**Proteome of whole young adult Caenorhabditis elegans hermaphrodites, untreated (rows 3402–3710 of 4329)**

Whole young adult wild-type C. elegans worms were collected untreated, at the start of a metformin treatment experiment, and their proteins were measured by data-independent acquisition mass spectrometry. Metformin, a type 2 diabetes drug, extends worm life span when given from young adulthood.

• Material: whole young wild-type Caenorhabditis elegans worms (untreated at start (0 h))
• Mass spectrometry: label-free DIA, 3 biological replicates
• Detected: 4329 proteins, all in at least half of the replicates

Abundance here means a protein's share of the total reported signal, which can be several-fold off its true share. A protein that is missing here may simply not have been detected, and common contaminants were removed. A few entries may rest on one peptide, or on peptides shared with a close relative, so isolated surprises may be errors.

• cku-70, Ku domain-containing protein [15 ppm]
• CELE_T10H10.2, Sulfhydryl oxidase [15 ppm]
• usp-39, Ubiquitin carboxyl-terminal hydrolase 39 [15 ppm]
• let-268, Multifunctional procollagen lysine hydroxylase and glycosyltransferase [15 ppm]
• algn-1, Chitobiosyldiphosphodolichol beta-mannosyltransferase [15 ppm]
• lin-40, DIOX_N domain-containing protein [15 ppm]
• C10G8.8, HABP4_PAI-RBP1 domain-containing protein [15 ppm]
• CELE_F19C7.2, Serine protease K12H4.7 [15 ppm, found in 2 of 3]
• ptp-2, Tyrosine-protein phosphatase non-receptor type ptp-2 [15 ppm]
• bigr-1, HAD family phosphatase [15 ppm]
• pkc-3, Protein kinase C-like 3 [15 ppm]
• CELE_Y39A1A.3, Sjogren's syndrome/scleroderma autoantigen 1 (Autoantigen p27) [15 ppm]
• fis-2, FIS1-related protein fis-2 [15 ppm]
• T23F2.3/T23F2.5, UPF0057 membrane protein T23F2.3 [15 ppm]
• hrpc-1, RRM domain-containing protein [15 ppm]
• ttr-34, TransThyretin-Related family domain [15 ppm]
• sde-2, Replication stress response regulator SDE2 [15 ppm]
• mcu-1, Calcium uniporter protein, mitochondrial [15 ppm]
• mlc-6, EF-hand domain-containing protein [15 ppm]
• gtf-2h4, General transcription factor IIH subunit 4 [15 ppm]
• ttb-1, Transcription initiation factor IIB [15 ppm]
• C50D2.7, Probable ADP-dependent glucokinase [15 ppm]
• ina-1, Integrin alpha ina-1 [15 ppm]
• CELE_R148.5, PID domain-containing protein [15 ppm]
• ttc-37, TPR_REGION domain-containing protein [15 ppm]
• CELE_K03B4.2, HUN domain-containing protein [15 ppm]
• enpp-1, Ectonucleotide pyrophosphatase/phosphodiesterase C27A7.1 [15 ppm]
• tasp-1, TASPase homolog [15 ppm]
• immt-2, MICOS complex subunit MIC60-2 [15 ppm]
• qns-1, Glutamine-dependent NAD(+) synthetase [15 ppm]
• cnt-1, Arf-GAP with ANK repeat and PH domain-containing protein cnt-1 [15 ppm]
• CELE_F22G12.4, ANK_REP_REGION domain-containing protein [15 ppm]
• chn-1, E3 ubiquitin-protein ligase CHIP [15 ppm]
• CELE_T12G3.4, Strictosidine synthase conserved region domain-containing protein [15 ppm]
• kbp-4, KNL (Kinetochore null) Binding Protein [15 ppm]
• ric-8, Chaperone ric-8 [15 ppm]
• pes-7, Calponin-homology (CH) domain-containing protein [15 ppm]
• CELE_K07C5.3, PARP-type domain-containing protein [15 ppm]
• cgp-1, GTP-binding protein cgp-1 [15 ppm]
• CELE_F02E9.10, WD_REPEATS_REGION domain-containing protein [15 ppm]
• atg-7, Ubiquitin-like modifier-activating enzyme ATG7 [14 ppm]
• CELE_T04F3.4, EF-hand domain-containing protein [14 ppm, found in 2 of 3]
• aqp-1, Aquaporin [14 ppm]
• C46C2.5, DUF19 domain-containing protein [14 ppm]
• acl-9, Phospholipid/glycerol acyltransferase domain-containing protein [14 ppm]
• orc-4, ORC (Origin Recognition Complex) subunit [14 ppm]
• CELE_W06B4.2, N-acetyl-D-glucosamine kinase [14 ppm]
• npp-2, Nuclear pore complex protein Nup85 [14 ppm]
• CELE_F14B8.4, Secreted protein [14 ppm]
• sec-10, Exocyst complex component 5 [14 ppm]
• dnj-2, DnaJ homolog dnj-2 [14 ppm]
• tatn-1, Tyrosine aminotransferase [14 ppm]
• znf-598, RING-type E3 ubiquitin transferase [14 ppm]
• cec-3, Chromo domain-containing protein cec-3 [14 ppm]
• cav-1, Caveolin-1 [14 ppm]
• Y39B6A.34, COA8 family protein Y39B6A.34, mitochondrial [14 ppm]
• tre-1, Trehalase [14 ppm]
• lnp-1, Endoplasmic reticulum junction formation protein lunapark-1 [14 ppm]
• CELE_Y37E11AM.3, 3-dehydrosphinganine reductase [14 ppm]
• hsp-12.1, SHSP domain-containing protein [14 ppm]
• hlh-30, Helix-loop-helix protein 30 [14 ppm]
• best-14, Bestrophin homolog 14 [14 ppm]
• CELE_F44E2.10, Malectin domain-containing protein [14 ppm]
• CELE_T20D3.14, CHCH domain-containing protein [14 ppm]
• inx-16, Innexin-16 [14 ppm]
• parp-1, Poly [ADP-ribose] polymerase 1 [14 ppm]
• alkb-8, Fe2OG dioxygenase domain-containing protein [14 ppm]
• CELE_H35B03.2, Ribonuclease P protein subunit p30 [14 ppm]
• ZK688.5, Uncharacterized protein ZK688.5 [14 ppm]
• CELE_T19B4.5, Uncharacterized protein [14 ppm]
• CELE_F45F2.10, ANK_REP_REGION domain-containing protein [14 ppm]
• frpr-3, G-protein coupled receptors family 1 profile domain-containing protein [14 ppm, found in 2 of 3]
• E02H1.5, Uncharacterized protein E02H1.5 [14 ppm]
• CELE_Y54G11A.9, FeS cluster biogenesis domain-containing protein [14 ppm]
• patr-1, Protein PAT1 homolog 1 [14 ppm]
• CELE_Y57G11C.43, Protein KTI12 homolog [14 ppm]
• CELE_Y69A2AR.16, Exportin-4 [14 ppm]
• dhs-24, Retinol dehydrogenase 13 [14 ppm]
• ntl-11, CCR4-NOT transcription complex subunit 11 [14 ppm]
• Y54E10A.11, E3 ubiquitin-protein ligase listerin [14 ppm]
• skpo-3, peroxidase [14 ppm]
• C49A9.9, FHA domain-containing protein [14 ppm]
• CELE_T05E12.3, BTB domain-containing protein [14 ppm]
• cogc-5, Conserved oligomeric Golgi complex subunit 5 [14 ppm]
• timm-17B.1, Probable mitochondrial import inner membrane translocase subunit tim-17B.1 [14 ppm]
• wve-1, Wiskott-Aldrich syndrome protein family member [14 ppm]
• mrps-33, Small ribosomal subunit protein mS33 [14 ppm]
• hda-10, Histone deacetylase domain-containing protein [14 ppm]
• ifc-1, Intermediate filament protein ifc-1 [14 ppm]
• pho-5, Putative acid phosphatase 5 [14 ppm]
• efhd-1, EF-hand domain-containing protein [14 ppm]
• aqp-4, Aquaporin [14 ppm]
• vms-1, tRNA endonuclease vms-1 [14 ppm, found in 2 of 3]
• smc-4, Structural maintenance of chromosomes protein 4 [14 ppm]
• egg-2, LDL receptor repeat-containing protein egg-2 [14 ppm]
• CELE_Y92H12A.5, tRNA (32-2'-O)-methyltransferase regulator THADA [14 ppm]
• taf-12, Transcription initiation factor TFIID subunit 12 [14 ppm]
• gei-4, BZIP domain-containing protein [14 ppm]
• C18C4.7, GRIP domain-containing protein [14 ppm]
• toe-1, HEAT repeat-containing protein 1 homolog [13 ppm]
• ZK632.2, Uncharacterized protein ZK632.2 [13 ppm]
• adbp-1, Adr-2-binding protein 1 [13 ppm]
• xpd-1, General transcription and DNA repair factor IIH helicase subunit XPD [13 ppm]
• B0205.13, NADH dehydrogenase [ubiquinone] 1 alpha subcomplex subunit 1 [13 ppm]
• CELE_Y46D2A.2, CUB_2 domain-containing protein [13 ppm]
• hmp-1, Alpha-catenin-like protein hmp-1 [13 ppm]
• CELE_K08C7.6, GLPGLI family protein [13 ppm, found in 2 of 3]
• C34H4.2, CUB_2 domain-containing protein [13 ppm]
• CELE_Y54E2A.4, Activating signal cointegrator 1 complex subunit 3 [13 ppm]
• CELE_T21B10.3, THO complex subunit 2 [13 ppm]
• CELE_F56B3.4, RNA polymerase II-associated protein 1 N-terminal domain-containing protein [13 ppm]
• ccm-3, Programmed cell death protein 10 homolog [13 ppm]
• lin-66, GATA-type domain-containing protein [13 ppm]
• mog-4, Probable pre-mRNA-splicing factor ATP-dependent RNA helicase mog-4 [13 ppm]
• srlf-34, SXP/RAL-2 family protein Ani s 5-like cation-binding domain-containing protein [13 ppm, found in 2 of 3]
• hpo-27, Maestro heat-like repeat-containing protein family member 1 homolog [13 ppm]
• spp-15, Saposin B-type domain-containing protein [13 ppm]
• div-1, DNA polymerase alpha subunit B [13 ppm]
• C35D10.5, Ubiquinol-cytochrome c chaperone domain-containing protein [13 ppm, found in 2 of 3]
• coa-5, Cytochrome c oxidase assembly factor 5 [13 ppm]
• gpa-11, Guanine nucleotide-binding protein alpha-11 subunit [13 ppm, found in 2 of 3]
• pot-2, Protection of telomeres homolog 2 [13 ppm]
• gna-2, glucosamine-phosphate N-acetyltransferase [13 ppm]
• mdt-29, Mediator of RNA polymerase II transcription subunit 29 [13 ppm]
• tag-321, Transmembrane protein 65 [13 ppm, found in 2 of 3]
• golg-2, Golgin subfamily A conserved domain-containing protein [13 ppm]
• ttr-7, Transthyretin-like family protein [13 ppm]
• swsn-9, Bromo domain-containing protein [13 ppm]
• gtf-2h1, BSD domain-containing protein [13 ppm]
• CELE_W06B4.1, Lipase_3 domain-containing protein [13 ppm]
• adr-2, Double-stranded RNA-specific adenosine deaminase adr-2 [13 ppm]
• CELE_T13H5.8, Lipid scramblase CLPTM1L [13 ppm]
• mtm-3, Phosphatidylinositol-3,5-bisphosphate 3-phosphatase MTMR3 [13 ppm]
• apc-17, Anaphase-promoting complex subunit 1 [13 ppm]
• CELE_ZK1248.11, E3 SUMO-protein ligase NSE2 [13 ppm]
• B0280.9, U3 small nucleolar RNA-associated protein 18 homolog [13 ppm]
• anat-1, N-acetyltransferase domain-containing protein [13 ppm]
• rab-33, Ras-related protein Rab-33 [13 ppm]
• ehbp-1, EH domain-binding protein 1 [13 ppm]
• T23D8.3, Protein LTV1 homolog [13 ppm]
• sir-2.1, NAD-dependent protein deacetylase sir-2.1 [13 ppm]
• sql-1, GRIP domain-containing protein [13 ppm]
• pph-4.2, Serine/threonine-protein phosphatase 4 catalytic subunit 2 [13 ppm]
• C24B9.3, VWFA domain-containing protein [13 ppm]
• sec-16A.1, Protein transport protein sec-16A.1 [13 ppm]
• F46F11.1, Inositol hexakisphosphate and diphosphoinositol-pentakisphosphate kinase [13 ppm]
• top-1, DNA topoisomerase 1 [13 ppm]
• ceh-38, Homeobox protein ceh-38 [13 ppm]
• ugt-60, Putative UDP-glucuronosyltransferase ugt-60 [13 ppm]
• CELE_Y46E12BL.2, Ribosomal RNA-processing protein 12-like conserved domain-containing protein [13 ppm]
• CELE_T04F3.1, Aminotransferase class I/classII large domain-containing protein [13 ppm]
• daf-25, Dauer abnormal formation protein 25 [13 ppm]
• CELE_ZC449.8, Uncharacterized protein [13 ppm]
• atg-5, Autophagy-related protein 5 [13 ppm]
• CELE_VC5.2, Laminin EGF-like domain-containing protein [13 ppm]
• acox-1.4, Acyl-coenzyme A oxidase acox-1.4 [13 ppm]
• ptr-21, SSD domain-containing protein [13 ppm]
• cogc-4, Conserved oligomeric Golgi complex subunit 4 [13 ppm]
• ncx-1, Calx-beta domain-containing protein [13 ppm]
• CELE_T21B10.4, Uncharacterized protein [13 ppm]
• CELE_T12D8.9, Protein PFC0760c-like [13 ppm]
• sqv-1, UDP-glucuronate decarboxylase [13 ppm]
• prp-18, Pre-mRNA-splicing factor 18 [13 ppm]
• mlt-3, SAM domain-containing protein [13 ppm]
• nas-37, Zinc metalloproteinase nas-37 [13 ppm]
• fcp-1, RNA polymerase II subunit A C-terminal domain phosphatase [13 ppm]
• CELE_ZK742.4, NADH:flavin oxidoreductase/NADH oxidase N-terminal domain-containing protein [13 ppm]
• lgg-3, Ubiquitin-like protein atg-12 [13 ppm]
• plc-4, Phosphoinositide phospholipase C [13 ppm]
• C05D2.8, DUF3598 domain-containing protein [13 ppm, found in 2 of 3]
• cdo-1, Cysteine dioxygenase 1 [13 ppm]
• lact-4, Beta-lactamase-related domain-containing protein [12 ppm]
• snb-2, V-SNARE coiled-coil homology domain-containing protein [12 ppm, found in 2 of 3]
• spp-18, Saposin B-type domain-containing protein [12 ppm]
• rab-14, Ras-related protein Rab-14 [12 ppm]
• zen-4, Kinesin-like protein [12 ppm]
• ints-3, SOSS complex subunit A homolog [12 ppm]
• ifd-2, Intermediate filament protein ifd-2 [12 ppm]
• swsn-4, SWI/SNF chromatin remodeling complex core catalytic subunit swsn-4 [12 ppm]
• daf-18, Phosphatidylinositol 3,4,5-trisphosphate 3-phosphatase and dual-specificity protein phosphatase daf-18 [12 ppm]
• acp-5, ACid Phosphatase family [12 ppm]
• CELE_F58B3.6, Interferon-related developmental regulator N-terminal domain-containing protein [12 ppm]
• ctg-2, CRAL-TRIO domain-containing protein [12 ppm]
• C42C1.8, MFS domain-containing protein [12 ppm]
• CELE_F53H1.4, PHD-type domain-containing protein [12 ppm]
• acl-14, Phospholipid/glycerol acyltransferase domain-containing protein [12 ppm]
• dpff-1, Zinc finger protein dpff-1 [12 ppm]
• syp-3, Synaptonemal complex protein 3 [12 ppm]
• ipmk-1, Kinase [12 ppm]
• unc-37, Transcription factor unc-37 [12 ppm]
• ugt-42, glucuronosyltransferase [12 ppm]
• C45E5.1, Glycerol-3-phosphate phosphatase [12 ppm]
• mon-2, Monensin-resistant homolog 2 [12 ppm]
• cht-1, Probable endochitinase [12 ppm]
• CELE_F36A2.9, SGNH_hydro domain-containing protein [12 ppm, found in 2 of 3]
• calu-2, EF-hand domain-containing protein [12 ppm]
• Y105C5B.9, Phytanoyl-CoA dioxygenase domain-containing protein 1 homolog [12 ppm]
• ddx-46, RNA helicase [12 ppm]
• trpp-6, Trafficking protein particle complex subunit 6B [12 ppm]
• pdpr-1, DAO domain-containing protein [12 ppm]
• CELE_Y54G11A.3, RNA helicase [12 ppm]
• brap-2, BRCA1-associated protein homolog 2 [12 ppm]
• pqn-53, Prion-like-(Q/N-rich)-domain-bearing protein [12 ppm]
• cpr-1, Gut-specific cysteine proteinase [12 ppm]
• bgal-1, Beta-galactosidase [12 ppm]
• CELE_Y34D9A.7, PSP proline-rich domain-containing protein [12 ppm]
• cst-1, Serine/threonine-protein kinase cst-1 [12 ppm]
• CELE_D1086.1, T20D4.11-like domain-containing protein [12 ppm]
• slc-30a5, Proton-coupled zinc antiporter SLC30A5 [12 ppm]
• spig-1, Secreted protein [12 ppm]
• rer-1, Protein RER1 homolog [12 ppm]
• obr-3, PH domain-containing protein [12 ppm]
• CELE_F13D12.5, Transmembrane protein [12 ppm]
• mtx-1, Metaxin-1 homolog [12 ppm]
• CELE_F21D5.3, Multicopper oxidase [12 ppm]
• C15H9.4, Transmembrane and coiled-coil domains protein 2 [12 ppm]
• T01G9.2, PHAF1 protein T01G9.2 [12 ppm]
• CELE_Y43F8B.2, GSKIP domain-containing protein [12 ppm]
• ppk-1, PIPK domain-containing protein [12 ppm]
• 5N226, Alpha-2-macroglobulin RAP C-terminal domain-containing protein [12 ppm]
• nkcc-1, Solute carrier family 12 member 1 [12 ppm]
• txt-6, Transcellular chaperone signaling (X)cross tissue [12 ppm]
• CELE_T25G3.1, DUF4604 domain-containing protein [12 ppm]
• C05D11.5, Putative hydroxypyruvate isomerase [12 ppm]
• CELE_T04C9.1, Rho GTPase-activating protein 26 [12 ppm]
• mbug-1, CUB-like domain-containing protein [12 ppm]
• CELE_F21C10.7, Ig-like domain-containing protein [12 ppm]
• pqn-41, Polyglutamine-repeat protein pqn-41 [12 ppm]
• riok-1, Serine/threonine-protein kinase RIO1 [12 ppm]
• cku-80, ATP-dependent DNA helicase II subunit 2 [12 ppm]
• ugt-31, glucuronosyltransferase [12 ppm, found in 2 of 3]
• rab-39, Ras-related protein rab-39 [12 ppm]
• C09G9.1, GtrA-like protein domain-containing protein [12 ppm]
• F10C2.4, DNA polymerase delta catalytic subunit [11 ppm]
• cacn-1, Splicing factor Cactin [11 ppm]
• paqr-1, Progestin and adipoQ receptor-like protein 1 [11 ppm]
• gad-1, Gastrulation defective protein 1 [11 ppm]
• gly-3, Polypeptide N-acetylgalactosaminyltransferase 3 [11 ppm]
• ugt-16, UDP-glucuronosyltransferase [11 ppm]
• pxn-1, Peroxidasin homolog pxn-1 [11 ppm]
• CELE_F55A11.6, GST C-terminal domain-containing protein [11 ppm]
• puf-11, PUM-HD domain-containing protein [11 ppm]
• pnk-1, pantothenate kinase [11 ppm]
• acs-2, Medium-chain acyl-CoA ligase ACSF2, mitochondrial [11 ppm]
• mrpl-2, Large ribosomal subunit protein uL2 C-terminal domain-containing protein [11 ppm]
• gpa-16, Guanine nucleotide-binding protein alpha-16 subunit [11 ppm]
• haf-2, ABC-type antigen peptide transporter [11 ppm]
• col-143, Nematode cuticle collagen N-terminal domain-containing protein [11 ppm]
• CELE_ZK1010.2, DUF155 domain-containing protein [11 ppm]
• obr-1, Oxysterol-binding protein [11 ppm]
• B0272.4, Uncharacterized protein B0272.4 [11 ppm]
• pcm-1, Protein-L-isoaspartate O-methyltransferase [11 ppm]
• CELE_M01G12.9, Decapping nuclease [11 ppm]
• fat-4, Delta(5) fatty acid desaturase fat-4 [11 ppm]
• icp-1, Incenp-like protein ICP-1 [11 ppm]
• rpc-1, DNA-directed RNA polymerase subunit [11 ppm]
• CELE_T04A8.8, Rad60/SUMO-like domain-containing protein [11 ppm]
• bpnt-1, 3'(2'),5'-bisphosphate nucleotidase 1 [11 ppm]
• CELE_Y55F3BR.1, ATP-dependent RNA helicase DDX1 [11 ppm]
• daf-36, Cholesterol 7-desaturase [11 ppm]
• F13H10.3, Sodium-coupled neutral amino acid transporter 9 homolog [11 ppm]
• src-1, Tyrosine protein-kinase src-1 [11 ppm, found in 2 of 3]
• cest-17, Carboxylic ester hydrolase [11 ppm]
• CELE_Y43C5A.2, Fibrinogen C-terminal domain-containing protein [11 ppm]
• F23B12.7, Uncharacterized protein F23B12.7 [11 ppm]
• CELE_Y45F3A.9, rRNA methyltransferase 1, mitochondrial [11 ppm]
• clk-1, NADPH-dependent 3-demethoxyubiquinone 3-hydroxylase, mitochondrial [11 ppm]
• cah-6, Carbonic anhydrase [11 ppm]
• spp-4, Saposin B-type domain-containing protein [11 ppm]
• pes-2.1, F-box domain-containing protein [11 ppm]
• acox-1.2, Acyl-coenzyme A oxidase acox-1.2 [11 ppm]
• sem-5, Sex muscle abnormal protein 5 [11 ppm]
• CELE_Y66A7A.7, IMV envelope protein [11 ppm, found in 2 of 3]
• pmp-2, Peroxisomal Membrane Protein related [11 ppm]
• CELE_H04M03.3, DeHydrogenases, Short chain [11 ppm, found in 2 of 3]
• clec-84, C-type lectin domain-containing protein [11 ppm, found in 2 of 3]
• pgp-6, p-GlycoProtein related [11 ppm, found in 2 of 3]
• igcm-3, Ig-like domain-containing protein [11 ppm]
• soc-2, Leucine-rich repeat protein soc-2 [11 ppm]
• cpin-1, Amidohydrolase-related domain-containing protein [11 ppm]
• mrpl-11, Large ribosomal subunit protein uL11m [11 ppm]
• rpap-2, Putative RNA polymerase II subunit B1 CTD phosphatase rpap-2 [11 ppm]
• sod-4, Extracellular superoxide dismutase [Cu-Zn] [11 ppm]
• C51E3.9, Methyltransf_11 domain-containing protein [11 ppm]
• B0310.1, Uncharacterized protein B0310.1 [11 ppm]
• frm-4, FERM domain-containing protein [11 ppm]
• mpc-1, Probable mitochondrial pyruvate carrier 1 [11 ppm]
• CELE_K03B4.1, Seryl-tRNA synthetase [11 ppm]
• mob-4, MOB-like protein phocein [11 ppm]
• dnj-22, J domain-containing protein [11 ppm]
• hcp-6, Condensin-2 complex subunit hcp-6 [11 ppm]
• C45B2.6, phospholipase A2 [11 ppm, found in 2 of 3]
• sup-35, Regulator of microtubule dynamics protein 1 [11 ppm]
• CELE_H28G03.2, WW domain-binding protein 11 [11 ppm]
• CELE_T10H9.8, EF-hand domain-containing protein [11 ppm, found in 2 of 3]
• moc-6, Molybdopterin synthase sulfur carrier subunit [11 ppm]
• CELE_W02A11.1, tRNA (adenine(58)-N(1))-methyltransferase catalytic subunit TRMT61A [11 ppm]
• sacy-1, RNA helicase [11 ppm]
• CELE_Y17G7B.17, Myeloid leukemia factor [11 ppm]
• B0024.4, CUB_2 domain-containing protein [11 ppm]
• CELE_F13H8.11, Lipase_GDSL domain-containing protein [11 ppm]
• hex-2, beta-N-acetylhexosaminidase [11 ppm]
• ech-8, Enoyl-CoA Hydratase [11 ppm]
• ctl-3, Catalase [11 ppm]
• CELE_F47B8.8, Aminopeptidase N-like N-terminal domain-containing protein [11 ppm, found in 2 of 3]
• cyp-35c1, CYtochrome P450 family [11 ppm]
• fat-5, Delta(9)-fatty-acid desaturase fat-5 [11 ppm]
• lim-8, PDZ domain-containing protein [11 ppm]
• efl-1, E2F/DP family winged-helix DNA-binding domain-containing protein [11 ppm]